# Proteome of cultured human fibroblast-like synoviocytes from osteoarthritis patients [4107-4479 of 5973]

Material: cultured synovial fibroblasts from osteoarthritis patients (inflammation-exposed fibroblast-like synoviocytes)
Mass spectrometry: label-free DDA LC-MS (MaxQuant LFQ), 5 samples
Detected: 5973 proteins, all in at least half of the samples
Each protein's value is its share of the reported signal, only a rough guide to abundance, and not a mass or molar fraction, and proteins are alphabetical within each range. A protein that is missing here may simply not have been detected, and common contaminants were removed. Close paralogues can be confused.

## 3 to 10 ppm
gene	name
AAGAB	Alpha- and gamma-adaptin-binding protein p34
AAMP	Angio-associated migratory cell protein
AAR2	Protein AAR2 homolog
ABCD1	ATP-binding cassette sub-family D member 1
ABI3BP	ABI family member 3 binding protein
ACAD10	Acyl-CoA dehydrogenase family member 10
ACAD11	Acyl-CoA dehydrogenase family member 11
ACAD8	Isobutyryl-CoA dehydrogenase, mitochondrial
ACBD6	Acyl-CoA-binding domain-containing protein 6
ACOX1	Peroxisomal acyl-coenzyme A oxidase 1
ADISSP	Adipose-secreted signaling protein
AFG2B	ATPase family gene 2 protein homolog B
AGAP3	Arf-GAP with GTPase, ANK repeat and PH domain-containing protein 3
AGPAT3	1-acyl-sn-glycerol-3-phosphate acyltransferase gamma
AHCYL2	Adenosylhomocysteinase 3
AKAP8	A-kinase anchor protein 8
AKAP8L	A-kinase anchor protein 8-like
AKAP9	A-kinase anchor protein 9
AKTIP	AKT-interacting protein
ALG12	Dol-P-Man:Man(7)GlcNAc(2)-PP-Dol alpha-1,6-mannosyltransferase
ANKRD28	Serine/threonine-protein phosphatase 6 regulatory ankyrin repeat subunit A
APOBEC3C	DNA dC->dU-editing enzyme APOBEC-3C
ARB2A	Cotranscriptional regulator ARB2A
ARHGAP23	Rho GTPase-activating protein 23
ARHGAP24	Rho GTPase-activating protein 24
ARHGEF11	Rho guanine nucleotide exchange factor 11
ARHGEF18	Rho guanine nucleotide exchange factor 18
ARHGEF6	Rho guanine nucleotide exchange factor 6
ARID1A	AT-rich interactive domain-containing protein 1A
ARMC6	Armadillo repeat-containing protein 6
ASH2L	Set1/Ash2 histone methyltransferase complex subunit ASH2
ATG2B	Autophagy-related protein 2 homolog B
ATXN7L3B	Ataxin-7-like protein 3B
BAIAP2	BAR/IMD domain-containing adapter protein 2
BBS1	BBSome complex member BBS1
BCL10	B-cell lymphoma/leukemia 10
BCL2L1	Bcl-2-like protein 1
BIN3	Bridging integrator 3
BLOC1S1	Biogenesis of lysosome-related organelles complex 1 subunit 1
BLTP3B	Bridge-like lipid transfer protein family member 3B
BMP2K	BMP-2-inducible protein kinase
BNIP2	BCL2/adenovirus E1B 19 kDa protein-interacting protein 2
BOLA1	BolA-like protein 1
BPTF	Nucleosome-remodeling factor subunit BPTF
BRI3BP	BRI3-binding protein
BRMS1L	Breast cancer metastasis-suppressor 1-like protein
BUD31	Protein BUD31 homolog
C15orf40	UPF0235 protein C15orf40
C17orf75	Protein Njmu-R1
C6orf120	UPF0669 protein C6orf120
C8orf33	UPF0488 protein C8orf33
CA12	Carbonic anhydrase 12
CALHM2	Calcium homeostasis modulator protein 2
CAMKK2	Calcium/calmodulin-dependent protein kinase kinase 2
CBX6	Chromobox protein homolog 6
CCDC12	Coiled-coil domain-containing protein 12
CCDC9B	Coiled-coil domain-containing protein 9B
CCND1	G1/S-specific cyclin-D1
CD109	CD109 antigen
CD2BP2	CD2 antigen cytoplasmic tail-binding protein 2
CDAN1	Codanin-1
CDR2	Cerebellar degeneration-related protein 2
CEBPD	CCAAT/enhancer-binding protein delta
CEP41	Centrosomal protein of 41 kDa
CFAP410	Cilia- and flagella-associated protein 410
CFDP1	Craniofacial development protein 1
CHUK	Inhibitor of nuclear factor kappa-B kinase subunit alpha
CLCN7	H(+)/Cl(-) exchange transporter 7
CLIC3	Chloride intracellular channel protein 3
CLYBL	Citramalyl-CoA lyase, mitochondrial
CNOT10	CCR4-NOT transcription complex subunit 10
CNOT11	CCR4-NOT transcription complex subunit 11
COG6	Conserved oligomeric Golgi complex subunit 6
COLGALT2	Procollagen galactosyltransferase 2
COQ5	2-methoxy-6-polyprenyl-1,4-benzoquinol methylase, mitochondrial
CPM	Carboxypeptidase M
CPSF1	Cleavage and polyadenylation specificity factor subunit 1
CRLF1	Cytokine receptor-like factor 1
CRLF3	Cytokine receptor-like factor 3
CRYBG1	Beta/gamma crystallin domain-containing protein 1
CSTF1	Cleavage stimulation factor subunit 1
CTNNAL1	Alpha-catulin
CYTH3	Cytohesin-3
DCAF1	DDB1- and CUL4-associated factor 1
DDX20	Probable ATP-dependent RNA helicase DDX20
DENND2B	DENN domain-containing protein 2B
DENND5A	DENN domain-containing protein 5A
DEPTOR	DEP domain-containing mTOR-interacting protein
DMD	Dystrophin
DMXL1	DmX-like protein 1
DNAJB12	DnaJ homolog subfamily B member 12
DNAJC21	DnaJ homolog subfamily C member 21
DNAJC25	DnaJ homolog subfamily C member 25
DNMBP	Dynamin-binding protein
DPF2	Zinc finger protein ubi-d4
DUSP12	Dual specificity protein phosphatase 12
DVL2	Segment polarity protein dishevelled homolog DVL-2
EIF1B	Eukaryotic translation initiation factor 1b
EIF4E2	Eukaryotic translation initiation factor 4E type 2
ELAC2	Zinc phosphodiesterase ELAC protein 2
ELAPOR2	Endosome/lysosome-associated apoptosis and autophagy regulator family member 2
ELP3	Elongator complex protein 3
EMILIN1	EMILIN-1
ENPP2	Autotaxin
ERCC1	DNA excision repair protein ERCC-1
ERMP1	Endoplasmic reticulum metallopeptidase 1
FAM107B	Protein FAM107B
FARP2	FERM, ARHGEF and pleckstrin domain-containing protein 2
FBH1	F-box DNA helicase 1
FBLN2	Fibulin-2
FBXO2	F-box only protein 2
FBXO30	F-box only protein 30
FBXO4	F-box only protein 4
FDX2	Ferredoxin-2, mitochondrial
FGD4	FYVE, RhoGEF and PH domain-containing protein 4
FHIP2B	FHF complex subunit HOOK-interacting protein 2B
FOXRED1	FAD-dependent oxidoreductase domain-containing protein 1
FYN	Tyrosine-protein kinase Fyn
FYTTD1	UAP56-interacting factor
GALC	Galactocerebrosidase
GALK2	N-acetylgalactosamine kinase
GCOM1	DNA-directed RNA polymerase II subunit GRINL1A
GDPGP1	GDP-D-glucose phosphorylase 1
GET1	Guided entry of tail-anchored proteins factor 1
GGACT	Gamma-glutamylaminecyclotransferase
GLMN	Glomulin
GLT8D1	Glycosyltransferase 8 domain-containing protein 1
GNAI1	Guanine nucleotide-binding protein G(i) subunit alpha-1
GNG5	Guanine nucleotide-binding protein G(I)/G(S)/G(O) subunit gamma-5
GOLPH3L	Golgi phosphoprotein 3-like
GPAA1	GPI-anchor transamidase component GPAA1
GPR107	Protein GPR107
GTF2B	Transcription initiation factor IIB
GTF3C1	General transcription factor 3C polypeptide 1
GTF3C5	General transcription factor 3C polypeptide 5
H1-1	Histone H1.1
HAX1	HCLS1-associated protein X-1
HECTD4	Probable E3 ubiquitin-protein ligase HECTD4
HEXIM1	Protein HEXIM1
HIGD1A	HIG1 domain family member 1A, mitochondrial
HOMER3	Homer protein homolog 3
HPS5	BLOC-2 complex member HPS5
HSCB	Iron-sulfur cluster co-chaperone protein HscB
HSD3B7	3 beta-hydroxysteroid dehydrogenase type 7
HSPA1L	Heat shock 70 kDa protein 1-like
IFT25	Intraflagellar transport protein 25 homolog
IGFBP2	Insulin-like growth factor-binding protein 2
IL6ST	Interleukin-6 receptor subunit beta
ILKAP	Integrin-linked kinase-associated serine/threonine phosphatase 2C
INPP4A	Inositol polyphosphate-4-phosphatase type I A
INPP5A	Inositol polyphosphate-5-phosphatase A
IRAG1	Inositol 1,4,5-triphosphate receptor associated 1
IRF3	Interferon regulatory factor 3
IRF9	Interferon regulatory factor 9
ITGB8	Integrin beta-8
ITPRIP	Inositol 1,4,5-trisphosphate receptor-interacting protein
JAGN1	Protein jagunal homolog 1
JAM2	Junctional adhesion molecule B
KHDRBS3	KH domain-containing, RNA-binding, signal transduction-associated protein 3
KIAA0513	Uncharacterized protein KIAA0513
KIAA2013	Uncharacterized protein KIAA2013
KIF20A	Kinesin-like protein KIF20A
KLHL22	Kelch-like protein 22
KRI1	Protein KRI1 homolog
LBR	Delta(14)-sterol reductase LBR
LGALS8	Galectin-8
LIG1	DNA ligase 1
LIX1L	LIX1-like protein
LOXL1	Lysyl oxidase homolog 1
LPGAT1	Acyl-CoA:lysophosphatidylglycerol acyltransferase 1
LRRC8A	Volume-regulated anion channel subunit LRRC8A
LSM12	Protein LSM12
LTN1	E3 ubiquitin-protein ligase listerin
MAD1L1	Mitotic spindle assembly checkpoint protein MAD1
MAIP1	m-AAA protease-interacting protein 1, mitochondrial
MAN1A2	Mannosyl-oligosaccharide 1,2-alpha-mannosidase IB
MAN1B1	Endoplasmic reticulum mannosyl-oligosaccharide 1,2-alpha-mannosidase
MAPKAPK3	MAP kinase-activated protein kinase 3
MARCKSL1	MARCKS-related protein
MARK2	Serine/threonine-protein kinase MARK2
MARK3	MAP/microtubule affinity-regulating kinase 3
MBLAC2	Acyl-coenzyme A thioesterase MBLAC2
MCM3AP	Germinal-center associated nuclear protein
METTL13	eEF1A lysine and N-terminal methyltransferase
MICAL2	[F-actin]-monooxygenase MICAL2
MIF4GD	MIF4G domain-containing protein
MKKS	Alternative protein MKKS
MMGT1	ER membrane protein complex subunit 5
MOCS2	Molybdopterin synthase catalytic subunit
MOSPD2	Motile sperm domain-containing protein 2
MRPL18	Large ribosomal subunit protein uL18m
MRPL20	Large ribosomal subunit protein bL20m
MRPL48	Large ribosomal subunit protein mL48
MRPL55	Large ribosomal subunit protein mL55
MRPS15	Small ribosomal subunit protein uS15m
MRPS26	Small ribosomal subunit protein mS26
MRPS33	Small ribosomal subunit protein mS33
MSH3	DNA mismatch repair protein Msh3
MT-ND5	NADH-ubiquinone oxidoreductase chain 5
MT1E	Metallothionein-1E
MTHFS	5-formyltetrahydrofolate cyclo-ligase
MYO10	Unconventional myosin-X
N4BP1	NEDD4-binding protein 1
NAA38	N-alpha-acetyltransferase 38, NatC auxiliary subunit
NAT1	Arylamine N-acetyltransferase 1
NCKIPSD	NCK-interacting protein with SH3 domain
NCOR2	Nuclear receptor corepressor 2
NDUFAF4	NADH dehydrogenase [ubiquinone] 1 alpha subcomplex assembly factor 4
NEDD1	Protein NEDD1
NELFCD	Negative elongation factor C/D
NES	Nestin
NMRAL1	NmrA-like family domain-containing protein 1
NMRK1	Nicotinamide riboside kinase 1
NOP16	Nucleolar protein 16
NOSIP	Nitric oxide synthase-interacting protein
NSMAF	Protein FAN
NT5DC3	5'-nucleotidase domain-containing protein 3
OSTM1	Osteopetrosis-associated transmembrane protein 1
OTUD6B	Deubiquitinase OTUD6B
P4HTM	Transmembrane prolyl 4-hydroxylase
PAF1	RNA polymerase II-associated factor 1 homolog
PARP10	Protein mono-ADP-ribosyltransferase PARP10
PATL1	Protein PAT1 homolog 1
PBLD	Phenazine biosynthesis-like domain-containing protein
PCM1	Pericentriolar material 1 protein
PES1	Pescadillo homolog
PEX3	Peroxisomal biogenesis factor 3
PHAF1	Phagosome assembly factor 1
PHKG1	Phosphorylase b kinase gamma catalytic chain, skeletal muscle/heart isoform
PHLDA3	Pleckstrin homology-like domain family A member 3
PHYKPL	5-phosphohydroxy-L-lysine phospho-lyase
PIGK	GPI-anchor transamidase
PIH1D1	PIH1 domain-containing protein 1
PIK3C2A	Phosphatidylinositol 4-phosphate 3-kinase C2 domain-containing subunit alpha
PIK3CA	Phosphatidylinositol 4,5-bisphosphate 3-kinase catalytic subunit alpha isoform
PIP4K2C	Phosphatidylinositol 5-phosphate 4-kinase type-2 gamma
PIP5K1A	Phosphatidylinositol 4-phosphate 5-kinase type-1 alpha
PISD	Phosphatidylserine decarboxylase proenzyme, mitochondrial
PLRG1	Pleiotropic regulator 1
PLSCR4	Phospholipid scramblase 4
PLXDC2	Plexin domain-containing protein 2
POLD1	DNA polymerase delta catalytic subunit
POLDIP2	Polymerase delta-interacting protein 2
POLE	DNA polymerase epsilon catalytic subunit A
PPFIBP2	Liprin-beta-2
PPIL4	Peptidyl-prolyl cis-trans isomerase-like 4
PPP1R10	Serine/threonine-protein phosphatase 1 regulatory subunit 10
PPP1R12B	Protein phosphatase 1 regulatory subunit 12B
PPWD1	Peptidylprolyl isomerase domain and WD repeat-containing protein 1
PRORP	Mitochondrial ribonuclease P catalytic subunit
PSMG3	Proteasome assembly chaperone 3
PTBP3	Polypyrimidine tract-binding protein 3
PTS	6-pyruvoyl tetrahydrobiopterin synthase
PWP2	Periodic tryptophan protein 2 homolog
QPCTL	Glutaminyl-peptide cyclotransferase-like protein
QRICH1	Transcriptional regulator QRICH1
QTRT1	Queuine tRNA-ribosyltransferase catalytic subunit 1
RAB2B	Ras-related protein Rab-2B
RAB4B	Ras-related protein Rab-4B
RABIF	Guanine nucleotide exchange factor MSS4
RAPGEF2	Rap guanine nucleotide exchange factor 2
RASA2	Ras GTPase-activating protein 2
RBM12B	RNA-binding protein 12B
RBM34	RNA-binding protein 34
RCC1L	RCC1-like G exchanging factor-like protein
RFC4	Replication factor C subunit 4
RGPD3	RanBP2-like and GRIP domain-containing protein 3
RIPK2	Receptor-interacting serine/threonine-protein kinase 2
RIPK3	Receptor-interacting serine/threonine-protein kinase 3
RNASEH2C	Ribonuclease H2 subunit C
RNF11	RING finger protein 11
RNF123	E3 ubiquitin-protein ligase RNF123
RNF31	E3 ubiquitin-protein ligase RNF31
ROMO1	Reactive oxygen species modulator 1
ROR1	Inactive tyrosine-protein kinase transmembrane receptor ROR1
RPRD1A	Regulation of nuclear pre-mRNA domain-containing protein 1A
RRP1B	Ribosomal RNA processing protein 1 homolog B
RRP9	U3 small nucleolar RNA-interacting protein 2
RWDD4	RWD domain-containing protein 4
SDC4	Syndecan-4
SELENOO	Protein adenylyltransferase SelO, mitochondrial
SEMA7A	Semaphorin-7A
SGPL1	Sphingosine-1-phosphate lyase 1
SIDT2	SID1 transmembrane family member 2
SIK3	Serine/threonine-protein kinase SIK3
SLC25A25	Mitochondrial adenyl nucleotide antiporter SLC25A25
SLC29A1	Equilibrative nucleoside transporter 1
SMAD2	Mothers against decapentaplegic homolog 2
SMARCA1	SWI/SNF-related matrix-associated actin-dependent regulator of chromatin subfamily A member 1
SMARCE1	SWI/SNF-related matrix-associated actin-dependent regulator of chromatin subfamily E member 1
SMCHD1	Structural maintenance of chromosomes flexible hinge domain-containing protein 1
SMG1	Serine/threonine-protein kinase SMG1
SNRPB2	U2 small nuclear ribonucleoprotein B''
SNX29	Sorting nexin-29
SP3	Transcription factor Sp3
SPAG7	Sperm-associated antigen 7
SPG11	Spatacsin
SPNS1	Protein spinster homolog 1
SPRYD4	SPRY domain-containing protein 4
SRPK1	SRSF protein kinase 1
SSU72	RNA polymerase II subunit A C-terminal domain phosphatase SSU72
STARD13	StAR-related lipid transfer protein 13
STARD5	StAR-related lipid transfer protein 5
STAU2	Double-stranded RNA-binding protein Staufen homolog 2
STK25	Serine/threonine-protein kinase 25
STX16	Syntaxin-16
STX6	Syntaxin-6
SYNJ1	Synaptojanin-1
SYNPO	Synaptopodin
TANK	TRAF family member-associated NF-kappa-B activator
TARS2	Threonine--tRNA ligase, mitochondrial
TBC1D22A	TBC1 domain family member 22A
TBCK	TBC domain-containing protein kinase-like protein
TBL3	Transducin beta-like protein 3
TENM2	Teneurin-2
TERF2IP	Telomeric repeat-binding factor 2-interacting protein 1
TGFBR1	TGF-beta receptor type-1
THEM6	Protein THEM6
THNSL1	Threonine synthase-like 1
TIMM29	Mitochondrial import inner membrane translocase subunit Tim29
TJAP1	Tight junction-associated protein 1
TMEM128	Transmembrane protein 128
TMEM50A	Transmembrane protein 50A
TMEM87B	Transmembrane protein 87B
TMUB1	Transmembrane and ubiquitin-like domain-containing protein 1
TNRC6B	Trinucleotide repeat-containing gene 6B protein
TP53BP2	Apoptosis-stimulating of p53 protein 2
TPCN1	Two pore channel protein 1
TRAFD1	TRAF-type zinc finger domain-containing protein 1
TRAPPC1	Trafficking protein particle complex subunit 1
TRAPPC8	Trafficking protein particle complex subunit 8
TRAPPC9	Trafficking protein particle complex subunit 9
TRIAP1	TP53-regulated inhibitor of apoptosis 1
TRPV2	Transient receptor potential cation channel subfamily V member 2
TSC22D4	TSC22 domain family protein 4
TSPAN4	Tetraspanin-4
TTC13	Tetratricopeptide repeat protein 13
TTC21B	Tetratricopeptide repeat protein 21B
TTC3	E3 ubiquitin-protein ligase TTC3
TTC38	Tetratricopeptide repeat protein 38
TTC39C	Tetratricopeptide repeat protein 39C
TTC4	Tetratricopeptide repeat protein 4
TTC9C	Tetratricopeptide repeat protein 9C
TXNDC15	Thioredoxin domain-containing protein 15
UBAP2	Ubiquitin-associated protein 2
UBE2A	Ubiquitin-conjugating enzyme E2 A
UBE2G2	Ubiquitin-conjugating enzyme E2 G2
UBE2J1	Ubiquitin-conjugating enzyme E2 J1
UBQLN4	Ubiquilin-4
UBR5	E3 ubiquitin-protein ligase UBR5
URI1	Unconventional prefoldin RPB5 interactor 1
UTP15	U3 small nucleolar RNA-associated protein 15 homolog
VAMP2	Vesicle-associated membrane protein 2
VMA21	Vacuolar ATPase assembly integral membrane protein VMA21
VMA22	Vacuolar ATPase assembly protein VMA22
VPS13A	Intermembrane lipid transfer protein VPS13A
VPS41	Vacuolar protein sorting-associated protein 41 homolog
VPS8	Vacuolar protein sorting-associated protein 8 homolog
VSIR	V-type immunoglobulin domain-containing suppressor of T-cell activation
WDR37	WD repeat-containing protein 37
WDR5	WD repeat-containing protein 5
WDR6	tRNA (34-2'-O)-methyltransferase regulator WDR6
WTAP	Pre-mRNA-splicing regulator WTAP
XPNPEP2	Xaa-Pro aminopeptidase 2
XPO4	Exportin-4
YIPF4	Protein YIPF4
YIPF6	Protein YIPF6
ZC3H18	Zinc finger CCCH domain-containing protein 18
ZC3HC1	Zinc finger C3HC-type protein 1
ZCCHC24	Zinc finger CCHC domain-containing protein 24
ZCCHC8	Zinc finger CCHC domain-containing protein 8
ZFYVE19	Abscission/NoCut checkpoint regulator
ZNF428	Zinc finger protein 428